## Sus scrofa PSMB3 Proteasome subunit beta

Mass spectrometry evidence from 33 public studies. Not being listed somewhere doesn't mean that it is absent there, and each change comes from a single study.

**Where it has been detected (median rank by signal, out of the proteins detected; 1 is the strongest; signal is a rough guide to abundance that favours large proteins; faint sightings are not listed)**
pancreatic ductal organoids	#570 of 8300 (1 study)
ileum	#410 of 3300 (1 study)
artery	#380 of 2100 (1 study)
sperm	#370 of 1700 (1 study)
duodenum	#600 of 3500 (1 study)
proximal colon	#620 of 3500 (1 study)
IPEC-J2 cells	#480 of 2000 (1 study)
IPEC-J2 cells (Sus scrofa with Salmonella enterica)	#500 of 2100 (1 study)
jejunum (Sus scrofa domesticus with Porcine epidemic diarrhea virus)	#390 of 1300 (1 study)
distal colon	#640 of 3200 (1 study)
jejunum	#420 of 1300 (1 study)
lung	#800 of 4200 (2 studies, 670 to 930)
pituitary gland	#1000 of 6400 (1 study)
small intestine submucosa	#460 of 1300 (1 study)
sperm	#500 of 1500 (2 studies, 390 to 620)
pancreas	#1100 of 6500 (2 studies, 630 to 1600)
fermented sausage (Sus scrofa with Lactococcus lactis)	#610 of 1900 (1 study)
skeletal muscle	#800 of 3000 (1 study)
airway leukocytes	#760 of 2400 (1 study)
lung lower lobe	#890 of 3200 (1 study)
lung upper lobe	#880 of 2900 (1 study)
longissimus dorsi muscle	#1200 of 5100 (1 study)
cecum	#1000 of 3500 (1 study)
kidney	#1000 of 3300 (1 study)
heart left ventricle	#870 of 2400 (2 studies, 760 to 980)
lung	#1300 of 4600 (1 study)
liver	#1200 of 3700 (2 studies, 1000 to 1300)
breast	#890 of 2200 (1 study)
anterior pituitary cells	#1500 of 6400 (1 study)
heart	#1000 of 2400 (1 study)
jejunum	#1300 of 3500 (1 study)
blood plasma	#710 of 1000 (1 study)
cerebral cortex	#1600 of 4600 (1 study)
heart	#870 of 1400 (1 study)
oocytes	#980 of 1700 (1 study)
caudate nucleus	#1800 of 5100 (1 study)
endometrium	#1800 of 5100 (1 study)
granulosa cells	#1900 of 3100 (1 study)

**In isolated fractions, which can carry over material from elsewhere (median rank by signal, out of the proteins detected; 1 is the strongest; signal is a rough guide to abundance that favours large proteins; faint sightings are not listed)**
liver, microsomes	#240 of 1600 (1 study)
artery, decellularized extracellular matrix	#450 of 2400 (1 study)

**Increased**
6 months vs 0 months old, small-body Lijiang pigs [longissimus dorsi muscle of small-body Lijiang pigs]: 1.8× (n=3)